# LOC_Os03g17180 – ABC transporter family protein, putative, expressed in Oryza sativa

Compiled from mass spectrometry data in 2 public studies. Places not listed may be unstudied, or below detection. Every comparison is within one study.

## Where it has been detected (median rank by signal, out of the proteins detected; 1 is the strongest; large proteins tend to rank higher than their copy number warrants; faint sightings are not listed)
• leaf (Oryza sativa with Magnaporthe oryzae); no. 1000 of 2300 (1 study)
• shoot (Oryza sativa with Rhizoctonia solani); no. 2100 of 4300 (1 study)
• shoot; no. 2100 of 4300 (1 study)

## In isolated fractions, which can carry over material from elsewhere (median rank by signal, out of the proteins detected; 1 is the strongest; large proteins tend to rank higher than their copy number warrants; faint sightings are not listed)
• shoot, extracellular vesicles; no. 700 of 3900 (1 study)
• shoot, extracellular vesicles (Oryza sativa with Rhizoctonia solani); no. 660 of 3300 (1 study)